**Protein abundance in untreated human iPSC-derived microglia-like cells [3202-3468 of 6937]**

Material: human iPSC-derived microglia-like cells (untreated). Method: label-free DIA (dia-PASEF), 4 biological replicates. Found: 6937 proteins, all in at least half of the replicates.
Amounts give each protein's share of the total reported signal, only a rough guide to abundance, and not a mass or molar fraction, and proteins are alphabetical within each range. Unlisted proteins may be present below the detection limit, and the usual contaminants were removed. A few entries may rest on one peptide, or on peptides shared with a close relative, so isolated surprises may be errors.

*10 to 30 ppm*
gene	name
ACACB	Acetyl-CoA carboxylase 2
ACAP1	Arf-GAP with coiled-coil, ANK repeat and PH domain-containing protein 1
ACTR10	Actin-related protein 10
ACTR5	Actin-related protein 5
ADGRE1	Adhesion G protein-coupled receptor E1
AGO2	Protein argonaute-2
AHCYL1	S-adenosylhomocysteine hydrolase-like protein 1
AIDA	Axin interactor, dorsalization-associated protein
AKAP13	A-kinase anchor protein 13
AKAP8L	A-kinase anchor protein 8-like
ALDH3B1	Aldehyde dehydrogenase family 3 member B1
ALG5	Dolichyl-phosphate beta-glucosyltransferase
ANAPC4	Anaphase-promoting complex subunit 4
ANO6	Anoctamin-6
ANTXR1	Anthrax toxin receptor 1
APH1A	Gamma-secretase subunit APH-1A
ARHGAP35	Rho GTPase-activating protein 35
ARK2N	Protein ARK2N
ASCC2	Activating signal cointegrator 1 complex subunit 2
ASMTL	Probable bifunctional dTTP/UTP pyrophosphatase/methyltransferase protein
ATAD3B	ATPase family AAA domain-containing protein 3B
B4GALT1	Beta-1,4-galactosyltransferase 1
BABAM1	BRISC and BRCA1-A complex member 1
BIRC6	Dual E2 ubiquitin-conjugating enzyme/E3 ubiquitin-protein ligase BIRC6
BOP1	Ribosome biogenesis protein BOP1
BPTF	Nucleosome-remodeling factor subunit BPTF
BRD3	Bromodomain-containing protein 3
BTD	Biotinidase
CA2	Carbonic anhydrase 2
CAMK1D	Calcium/calmodulin-dependent protein kinase type 1D
CAPN7	Calpain-7
CBX5	Chromobox protein homolog 5
CCZ1B/CCZ1	Vacuolar fusion protein CCZ1 homolog B
CDK2AP1/CDK2AP2	Cyclin-dependent kinase 2-associated protein 1
CDK9	Cyclin-dependent kinase 9
CFI	Complement factor I
CHERP	Calcium homeostasis endoplasmic reticulum protein
CHTOP	Chromatin target of PRMT1 protein
CIC	Protein capicua homolog
COL26A1	Collagen alpha-1(XXVI) chain
COL7A1	Collagen alpha-1(VII) chain
COMTD1	Catechol O-methyltransferase domain-containing protein 1
COPE	Coatomer subunit epsilon
COPS7A	COP9 signalosome complex subunit 7a
COQ6	Ubiquinone biosynthesis monooxygenase COQ6, mitochondrial
COQ7	NADPH-dependent 3-demethoxyubiquinone 3-hydroxylase, mitochondrial
COQ8A	Atypical kinase COQ8A, mitochondrial
CRYZL1	Quinone oxidoreductase-like protein 1
CUTC	Copper homeostasis protein cutC homolog
DCTN4	Dynactin subunit 4
DCTN5	Dynactin subunit 5
DDX24	ATP-dependent RNA helicase DDX24
DDX56	Probable ATP-dependent RNA helicase DDX56
DERL2	Derlin-2
DHRS1	Dehydrogenase/reductase SDR family member 1
DHRS3	Short-chain dehydrogenase/reductase 3
DIABLO	Diablo IAP-binding mitochondrial protein
DIMT1	Dimethyladenosine transferase
DMAC2L	ATP synthase subunit s, mitochondrial
DMAP1	DNA methyltransferase 1-associated protein 1
DNAJC9	DnaJ homolog subfamily C member 9
DPAGT1	UDP-N-acetylglucosamine--dolichyl-phosphate N-acetylglucosaminephosphotransferase
DYM	Dymeclin
DYNLT3	Dynein light chain Tctex-type 3
EI24	Etoposide-induced protein 2.4 homolog
EMC8	ER membrane protein complex subunit 8
ENPP4	Bis(5'-adenosyl)-triphosphatase ENPP4
ENSA	Alpha-endosulfine
EPS15L1	Epidermal growth factor receptor substrate 15-like 1
ERCC3	General transcription and DNA repair factor IIH helicase/translocase subunit XPB
ERH	Enhancer of rudimentary homolog
ESYT2	Extended synaptotagmin-2
EXOC7	Exocyst complex component 7
EXOSC8	Exosome complex component RRP43
FABP4	Fatty acid-binding protein, adipocyte
FAM3C	Protein FAM3C
FAM98A	Protein FAM98A
FBXL18	F-box/LRR-repeat protein 18
FBXW11	F-box/WD repeat-containing protein 11
FGD5	FYVE, RhoGEF and PH domain-containing protein 5
FKBP9	Peptidyl-prolyl cis-trans isomerase FKBP9
FNTB	Protein farnesyltransferase subunit beta
FRMD8	FERM domain-containing protein 8
FXR1	RNA-binding protein FXR1
GLTP	Glycolipid transfer protein
GMDS	GDP-mannose 4,6 dehydratase
GNPAT	Dihydroxyacetone phosphate acyltransferase
GPAA1	GPI-anchor transamidase component GPAA1
GRIK1	Glutamate receptor ionotropic, kainate 1
GSK3A	Glycogen synthase kinase-3 alpha
GTF2F2	General transcription factor IIF subunit 2
GTF3C3	General transcription factor 3C polypeptide 3
HAX1	HCLS1-associated protein X-1
HDDC2	5'-deoxynucleotidase HDDC2
HEATR1	HEAT repeat-containing protein 1
HEATR3	HEAT repeat-containing protein 3
HINT1	Adenosine 5'-monophosphoramidase HINT1
HLA-E	HLA class I histocompatibility antigen, alpha chain E
HMGN1	Non-histone chromosomal protein HMG-14
HPS6	BLOC-2 complex member HPS6
IGBP1	Immunoglobulin-binding protein 1
IKBKG	NF-kappa-B essential modulator
INF2	Inverted formin-2
INTS1	Integrator complex subunit 1
IPO4	Importin-4
ISCA2	Iron-sulfur cluster assembly 2 homolog, mitochondrial
IVNS1ABP	Influenza virus NS1A-binding protein
JAK2	Tyrosine-protein kinase JAK2
KCNAB1	Voltage-gated potassium channel subunit beta-1
KRTCAP2	Dolichyl-diphosphooligosaccharide--protein glycosyltransferase subunit KCP2
LAMA5	Laminin subunit alpha-5
LEMD2	LEM domain-containing protein 2
LETMD1	LETM1 domain-containing protein 1
LIMA1	LIM domain and actin-binding protein 1
LIMD2	LIM domain-containing protein 2
LIN28B	Protein lin-28 homolog B
MAN1A2	Mannosyl-oligosaccharide 1,2-alpha-mannosidase IB
MAP4	Microtubule-associated protein 4
MAPK8	Mitogen-activated protein kinase 8
MAX	Protein max
MECR	Enoyl-[acyl-carrier-protein] reductase, mitochondrial
MED17	Mediator of RNA polymerase II transcription subunit 17
MFSD1	Lysosomal dipeptide transporter MFSD1
MMGT1	ER membrane protein complex subunit 5
MPC1	Mitochondrial pyruvate carrier 1
MRPL14	Large ribosomal subunit protein uL14m
MRPL55	Large ribosomal subunit protein mL55
MRPL57	Large ribosomal subunit protein mL63
MRPS11	Small ribosomal subunit protein uS11m
MRPS31	Small ribosomal subunit protein mS31
MRPS35	Small ribosomal subunit protein mS35
MTA1	Metastasis-associated protein MTA1
MTFP1	Mitochondrial fission process protein 1
MYO19	Unconventional myosin-XIX
NASP	Nuclear autoantigenic sperm protein
NDUFAF3	NADH dehydrogenase [ubiquinone] 1 alpha subcomplex assembly factor 3
NEDD8	Ubiquitin-like protein NEDD8
NELFB	Negative elongation factor B
NEMF	Ribosome quality control complex subunit NEMF
NFKB1	Nuclear factor NF-kappa-B p105 subunit
NFKB2	Nuclear factor NF-kappa-B p100 subunit
NINJ2	Ninjurin-2
NISCH	Nischarin
NOP10	H/ACA ribonucleoprotein complex subunit 3
NOTCH1	Neurogenic locus notch homolog protein 1
NPM3	Nucleoplasmin-3
NRF1	Nuclear respiratory factor 1
NRM	Nurim
NUDT2	Bis(5'-nucleosyl)-tetraphosphatase [asymmetrical]
ORMDL2	ORM1-like protein 2
OSBPL9	Oxysterol-binding protein-related protein 9
OXA1L	Mitochondrial inner membrane protein OXA1L
PAF1	RNA polymerase II-associated factor 1 homolog
PALLD	Palladin
PALS2	Protein PALS2
PCBD2	Pterin-4-alpha-carbinolamine dehydratase 2
PECR	Peroxisomal trans-2-enoyl-CoA reductase
PFKFB3	6-phosphofructo-2-kinase/fructose-2,6-bisphosphatase 3
PGRMC1	Membrane-associated progesterone receptor component 1
PHF6	PHD finger protein 6
PIGG	GPI ethanolamine phosphate transferase 2, catalytic subunit
PIGS	GPI-anchor transamidase component PIGS
PIP4P2	Type 2 phosphatidylinositol 4,5-bisphosphate 4-phosphatase
PLCB3	1-phosphatidylinositol 4,5-bisphosphate phosphodiesterase beta-3
POLR2C	DNA-directed RNA polymerase II subunit RPB3
POLR2G	DNA-directed RNA polymerase II subunit RPB7
PPP1R12A	Protein phosphatase 1 regulatory subunit 12A
PPP1R9B	Neurabin-2
PPP2R5D	Serine/threonine-protein phosphatase 2A 56 kDa regulatory subunit delta isoform
PQBP1	Polyglutamine-binding protein 1
PSIP1	PC4 and SFRS1-interacting protein
PSME3IP1	PSME3-interacting protein
PSMG2	Proteasome assembly chaperone 2
PTGR1	Prostaglandin reductase 1
PTGR2	Prostaglandin reductase 2
PTK2B	Protein-tyrosine kinase 2-beta
PTPMT1	Phosphatidylglycerophosphatase and protein-tyrosine phosphatase 1
PYCR1	Pyrroline-5-carboxylate reductase 1, mitochondrial
PYCR2	Pyrroline-5-carboxylate reductase 2
RAB13	Ras-related protein Rab-13
RAB24	Ras-related protein Rab-24
RABL6	Rab-like protein 6
RALGAPB	Ral GTPase-activating protein subunit beta
RAPH1	Ras-associated and pleckstrin homology domains-containing protein 1
RASSF5	Ras association domain-containing protein 5
RBM12B	RNA-binding protein 12B
RBM22	Pre-mRNA-splicing factor RBM22
RCC1L	RCC1-like G exchanging factor-like protein
RETSAT	All-trans-retinol 13,14-reductase
RFC5	Replication factor C subunit 5
RFTN1	Raftlin
RHBDF2	Inactive rhomboid protein 2
RHOF	Rho-related GTP-binding protein RhoF
RIGI	Antiviral innate immune response receptor RIG-I
RNF31	E3 ubiquitin-protein ligase RNF31
RRAS	Ras-related protein R-Ras
RRM2	Ribonucleoside-diphosphate reductase subunit M2
RRP1	Ribosomal RNA processing protein 1 homolog A
RUNX3	Runt-related transcription factor 3
SCLY	Selenocysteine lyase
SCYL2	SCY1-like protein 2
SDF2	Stromal cell-derived factor 2
SEC24A	Protein transport protein Sec24A
SEMA4C	Semaphorin-4C
SEPTIN10	Septin-10
SERINC1	Serine incorporator 1
SETD3	Actin-histidine N-methyltransferase
SFXN4	Sideroflexin-4
SHOC2	Leucine-rich repeat protein SHOC-2
SLC23A2	Solute carrier family 23 member 2
SLC25A22	Mitochondrial glutamate carrier 1
SLC39A7	Zinc transporter SLC39A7
SLC44A1	Choline transporter-like protein 1
SLFN11	Schlafen family member 11
SMAP	Small acidic protein
SMPDL3A	Cyclic GMP-AMP phosphodiesterase SMPDL3A
SPART	Spartin
SRCAP	Helicase SRCAP
SRI	Sorcin
STAG1	Cohesin subunit SA-1
STAM	Signal transducing adapter molecule 1
STARD10	START domain-containing protein 10
STARD7	StAR-related lipid transfer protein 7, mitochondrial
STRIP1	Striatin-interacting protein 1
SUGP2	SURP and G-patch domain-containing protein 2
SUPT4H1	Transcription elongation factor SPT4
SYNJ2BP	Synaptojanin-2-binding protein
TAP2	Antigen peptide transporter 2
TARBP2	RISC-loading complex subunit TARBP2
TBC1D10A	TBC1 domain family member 10A
TBCD	Tubulin-specific chaperone D
TERF2	Telomeric repeat-binding factor 2
TFPT	TCF3 fusion partner
TMC6	Transmembrane channel-like protein 6
TOR4A	Torsin-4A
TPK1	Thiamine pyrophosphokinase 1
TRAPPC2L	Trafficking protein particle complex subunit 2-like protein
TRAPPC9	Trafficking protein particle complex subunit 9
TRIM36	E3 ubiquitin-protein ligase TRIM36
TRIM38	E3 ubiquitin-protein ligase TRIM38
TSR1	Pre-rRNA-processing protein TSR1 homolog
TUBAL3	Tubulin alpha chain-like 3
UBA5	Ubiquitin-like modifier-activating enzyme 5
UFM1	Ubiquitin-fold modifier 1
ULK3	Serine/threonine-protein kinase ULK3
USP24	Ubiquitin carboxyl-terminal hydrolase 24
USP47	Ubiquitin carboxyl-terminal hydrolase 47
VIRMA	Protein virilizer homolog
VPS26C	Vacuolar protein sorting-associated protein 26C
VTI1B	Vesicle transport through interaction with t-SNAREs homolog 1B
WBP11	WW domain-binding protein 11
WDR43	WD repeat-containing protein 43
WDR46	WD repeat-containing protein 46
WDR7	WD repeat-containing protein 7
XPO5	Exportin-5
YARS2	Tyrosine--tRNA ligase, mitochondrial
YTHDC1	YTH domain-containing protein 1
YTHDC2	3'-5' RNA helicase YTHDC2
ZC3H12B	Probable ribonuclease ZC3H12B
ZC3H15	Zinc finger CCCH domain-containing protein 15
ZCCHC8	Zinc finger CCHC domain-containing protein 8
ZFPL1	Zinc finger protein-like 1
ZFYVE1	Zinc finger FYVE domain-containing protein 1
ZNF592	Zinc finger protein 592
ZRANB2	Zinc finger Ran-binding domain-containing protein 2
ZSWIM8	Zinc finger SWIM domain-containing protein 8
ZW10	Centromere/kinetochore protein zw10 homolog